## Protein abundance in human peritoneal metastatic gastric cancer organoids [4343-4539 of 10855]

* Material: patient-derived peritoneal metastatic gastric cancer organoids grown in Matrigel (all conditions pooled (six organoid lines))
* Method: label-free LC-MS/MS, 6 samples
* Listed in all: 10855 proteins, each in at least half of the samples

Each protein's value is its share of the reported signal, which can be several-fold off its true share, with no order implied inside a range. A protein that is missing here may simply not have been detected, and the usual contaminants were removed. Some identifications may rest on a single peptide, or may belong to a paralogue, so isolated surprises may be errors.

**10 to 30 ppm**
* ATP-binding cassette sub-family C member 5 (ABCC5)
* Peroxisomal acyl-coenzyme A oxidase 3 (ACOX3)
* Actin-related protein 10 (ACTR10)
* A disintegrin and metalloproteinase with thrombospondin motifs 9 (ADAMTS9)
* AarF domain-containing protein kinase 1 (ADCK1)
* tRNA endonuclease ANKZF1 (ANKZF1)
* Anoctamin-1 (ANO1)
* Rho GTPase-activating protein 18 (ARHGAP18)
* Rho GTPase-activating protein 35 (ARHGAP35)
* Tether containing UBX domain for GLUT4 (ASPSCR1)
* Copper transport protein ATOX1 (ATOX1)
* Serine/threonine-protein kinase ATR (ATR)
* All-trans retinoic acid-induced differentiation factor (ATRAID)
* Small ribosomal subunit protein mS38 (AURKAIP1)
* Galactosylgalactosylxylosylprotein 3-beta-glucuronosyltransferase 3 (B3GAT3)
* Breast cancer anti-estrogen resistance protein 1 (BCAR1)
* B-cell CLL/lymphoma 7 protein family member A (BCL7A)
* BET1-like protein (BET1L)
* BLOC-1-related complex subunit 5 (BORCS5)
* CD276 antigen (CD276)
* Cyclin-dependent kinase 2 (CDK2)
* Cyclin-dependent kinase 4 (CDK4)
* Threonylcarbamoyladenosine tRNA methylthiotransferase (CDKAL1)
* Cilia- and flagella-associated protein 45 (CFAP45)
* MICOS complex subunit MIC25 (CHCHD6)
* Rab proteins geranylgeranyltransferase component A 1 (CHM)
* Chordin-like protein 2 (CHRDL2)
* Calmin (CLMN)
* Collagen alpha-1(XIII) chain (COL13A1)
* Collagen alpha-2(VI) chain (COL6A2)
* Coenzyme Q-binding protein COQ10 homolog B, mitochondrial (COQ10B)
* Death-associated protein 1 (DAP)
* Dynactin subunit 5 (DCTN5)
* DCN1-like protein 5 (DCUN1D5)
* GATOR1 complex protein DEPDC5 (DEPDC5)
* Microprocessor complex subunit DGCR8 (DGCR8)
* DnaJ homolog subfamily B member 6 (DNAJB6)
* DNA (cytosine-5)-methyltransferase 3A (DNMT3A)
* Dipeptidyl peptidase 2 (DPP7)
* Probable E3 ubiquitin-protein ligase DTX2 (DTX2)
* Eukaryotic translation initiation factor 2D (EIF2D)
* Epithelial splicing regulatory protein 2 (ESRP2)
* Transcription factor ETV6 (ETV6)
* Fatty-acid amide hydrolase 1 (FAAH)
* FAST kinase domain-containing protein 1, mitochondrial (FASTKD1)
* FAST kinase domain-containing protein 2, mitochondrial (FASTKD2)
* Tyrosine-protein kinase Fer (FER)
* Fer-1-like protein 6 (FER1L6)
* Peptidyl-prolyl cis-trans isomerase FKBP14 (FKBP14)
* Protein furry homolog-like (FRYL)
* FYVE and coiled-coil domain-containing protein 1 (FYCO1)
* GTP cyclohydrolase 1 feedback regulatory protein (GCHFR)
* Ganglioside-induced differentiation-associated protein 1 (GDAP1)
* Glycerophosphodiester phosphodiesterase 1 (GDE1)
* Gem-associated protein 2 (GEMIN2)
* Gem-associated protein 4 (GEMIN4)
* FAD-linked sulfhydryl oxidase ALR (GFER)
* Glycosylated lysosomal membrane protein (GLMP)
* Golgi reassembly-stacking protein 1 (GORASP1)
* Glutathione S-transferase theta-1 (GSTT1)
* Transcription initiation factor IIE subunit beta (GTF2E2)
* General transcription factor 3C polypeptide 3 (GTF3C3)
* PTB domain-containing engulfment adapter protein 1 (GULP1)
* Factor VII-activating protease (HABP2)
* 2-hydroxyacyl-CoA lyase 1 (HACL1)
* Hypoxia-inducible factor 1-alpha inhibitor (HIF1AN)
* HLA class II histocompatibility antigen, DRB1 beta chain (HLA-DRB1)
* HLA class I histocompatibility antigen, alpha chain F (HLA-F)
* GTPase HRas (HRAS)
* Interferon-induced helicase C domain-containing protein 1 (IFIH1)
* Interferon-induced protein with tetratricopeptide repeats 5 (IFIT5)
* Inositol polyphosphate 5-phosphatase K (INPP5K)
* Integrator complex subunit 5 (INTS5)
* Interferon regulatory factor 9 (IRF9)
* Influenza virus NS1A-binding protein (IVNS1ABP)
* Kinesin-like protein KIF22 (KIF22)
* Kinesin-like protein KIF23 (KIF23)
* Kinesin-like protein KIF2C (KIF2C)
* Kelch domain-containing protein 4 (KLHDC4)
* Phospholysine phosphohistidine inorganic pyrophosphate phosphatase (LHPP)
* Lon protease homolog 2, peroxisomal (LONP2)
* Lysyl oxidase homolog 2 (LOXL2)
* Phosphatidate phosphatase LPIN1 (LPIN1)
* Low-density lipoprotein receptor-related protein 10 (LRP10)
* Leucine-rich repeat-containing protein 20 (LRRC20)
* Leucine-rich repeat flightless-interacting protein 2 (LRRFIP2)
* E3 ubiquitin-protein ligase listerin (LTN1)
* Mitochondrial assembly of ribosomal large subunit protein 1 (MALSU1)
* Mitogen-activated protein kinase 8 (MAPK8)
* MAP kinase-activated protein kinase 2 (MAPKAPK2)
* Microtubule-associated protein RP/EB family member 3 (MAPRE3)
* Serine/threonine-protein kinase greatwall (MASTL)
* Colorectal mutant cancer protein (MCC)
* Misshapen-like kinase 1 (MINK1)
* DNA mismatch repair protein Mlh1 (MLH1)
* Interstitial collagenase (MMP1)
* ATPase MORC2 (MORC2)
* Mortality factor 4-like protein 1 (MORF4L1)
* Mitochondrial amidoxime reducing component 2 (MTARC2)
* Myotubularin (MTM1)
* Phosphatidylinositol-3,5-bisphosphate 3-phosphatase MTMR14 (MTMR14)
* Mitochondrial transcription rescue factor 1 (MTRES1)
* E3 ubiquitin-protein ligase MYCBP2 (MYCBP2)
* Unconventional myosin-XVB (MYO15B)
* Nuclear distribution protein nudE homolog 1 (NDE1)
* NADH dehydrogenase [ubiquinone] 1 beta subcomplex subunit 1 (NDUFB1)
* Nipped-B-like protein (NIPBL)
* NACHT, LRR and PYD domains-containing protein 2 (NLRP2)
* Nicotinamide/nicotinic acid mononucleotide adenylyltransferase 1 (NMNAT1)
* Nuclear receptor subfamily 2 group C member 2 (NR2C2)
* Diphosphoinositol polyphosphate phosphohydrolase 1 (NUDT3)
* Nucleoporin NUP42 (NUP42)
* NTF2-related export protein 1 (NXT1)
* Partitioning defective 3 homolog (PARD3)
* Retinal rod rhodopsin-sensitive cGMP 3',5'-cyclic phosphodiesterase subunit delta (PDE6D)
* Inactive tyrosine-protein kinase PEAK1 (PEAK1)
* Peroxisomal trans-2-enoyl-CoA reductase (PECR)
* Prefoldin subunit 4 (PFDN4)
* Phosphorylase b kinase regulatory subunit beta (PHKB)
* GPI ethanolamine phosphate transferase 2, catalytic subunit (PIGG)
* Phosphatidylinositol 4-phosphate 3-kinase C2 domain-containing subunit alpha (PIK3C2A)
* Phosphatidylinositol 3-kinase catalytic subunit type 3 (PIK3C3)
* Phosphatidylinositol 5-phosphate 4-kinase type-2 beta (PIP4K2B)
* Pleckstrin homology domain-containing family A member 5 (PLEKHA5)
* Protein O-mannose kinase (POMK)
* Liprin-beta-1 (PPFIBP1)
* Serine/threonine-protein phosphatase 2A 56 kDa regulatory subunit alpha isoform (PPP2R5A)
* Proline-rich protein PRCC (PRCC)
* Prolyl endopeptidase-like (PREPL)
* Proline-rich protein 15-like protein (PRR15L)
* Proline-rich protein 5 (PRR5)
* Putative peptidyl-tRNA hydrolase PTRHD1 (PTRHD1)
* Ras-related protein Rab-7L1 (RAB29)
* Ras-related protein Rab-32 (RAB32)
* Ral GTPase-activating protein subunit beta (RALGAPB)
* Receptor expression-enhancing protein 3 (REEP3)
* Rho-associated protein kinase 1 (ROCK1)
* Ribonuclease P protein subunit p25-like protein (RPP25L)
* RNA polymerase-associated protein RTF1 homolog (RTF1)
* Rhotekin (RTKN)
* Protein RUFY3 (RUFY3)
* Protein strawberry notch homolog 1 (SBNO1)
* Selenocysteine lyase (SCLY)
* Vesicle transport protein SFT2B (SFT2D2)
* Sideroflexin-2 (SFXN2)
* Sodium-dependent phosphate transporter 2 (SLC20A2)
* Choline transporter-like protein 4 (SLC44A4)
* Band 3 anion transport protein (SLC4A1)
* Kanadaptin (SLC4A1AP)
* Sodium/hydrogen exchanger 6 (SLC9A6)
* Solute carrier organic anion transporter family member 4A1 (SLCO4A1)
* Sorting nexin-7 (SNX7)
* Spatacsin (SPG11)
* Mitochondrial inner membrane m-AAA protease component paraplegin (SPG7)
* Spectrin beta chain, erythrocytic (SPTB)
* Serine/threonine-protein kinase 16 (STK16)
* Synaptotagmin-13 (SYT13)
* Synaptotagmin-like protein 5 (SYTL5)
* Transcription initiation factor TFIID subunit 5 (TAF5)
* Tax1-binding protein 1 (TAX1BP1)
* TBC1 domain family member 24 (TBC1D24)
* Tyrosyl-DNA phosphodiesterase 2 (TDP2)
* Tuftelin-interacting protein 11 (TFIP11)
* tRNA (guanine(6)-N(2))-methyltransferase THUMP3 (THUMPD3)
* Mitochondrial import inner membrane translocase subunit Tim10 (TIMM10)
* Delta(14)-sterol reductase TM7SF2 (TM7SF2)
* Protein TMED8 (TMED8)
* Transmembrane protein 184C (TMEM184C)
* Membralin (TMEM259)
* Tumor necrosis factor receptor superfamily member 10B (TNFRSF10B)
* Tensin-4 (TNS4)
* Torsin-1A (TOR1A)
* Trafficking protein particle complex subunit 4 (TRAPPC4)
* Thyroid receptor-interacting protein 11 (TRIP11)
* Activating signal cointegrator 1 (TRIP4)
* tRNA (guanine(26)-N(2))-dimethyltransferase (TRMT1)
* tRNA (guanine(10)-N(2))-methyltransferase TRMT11 (TRMT11)
* Short transient receptor potential channel 4-associated protein (TRPC4AP)
* Tetratricopeptide repeat protein 4 (TTC4)
* Tetratricopeptide repeat protein 9C (TTC9C)
* TELO2-interacting protein 2 (TTI2)
* Ubiquitin/ISG15-conjugating enzyme E2 L6 (UBE2L6)
* Ubiquitin conjugation factor E4 B (UBE4B)
* Unhealthy ribosome biogenesis protein 2 homolog (URB2)
* Ubiquitin carboxyl-terminal hydrolase 24 (USP24)
* Ubiquitin carboxyl-terminal hydrolase 48 (USP48)
* U3 small nucleolar RNA-associated protein 25 homolog (UTP25)
* Utrophin (UTRN)
* Vacuolar protein sorting-associated protein 33B (VPS33B)
* Vacuolar protein sorting-associated protein 52 homolog (VPS52)
* GATOR2 complex protein WDR24 (WDR24)
* 5'-3' exoribonuclease 1 (XRN1)
* YTH domain-containing family protein 1 (YTHDF1)
* Palmitoyltransferase ZDHHC5 (ZDHHC5)
* Zinc finger matrin-type protein 2 (ZMAT2)
* Zinc finger protein 787 (ZNF787)
* Zinc finger protein 800 (ZNF800)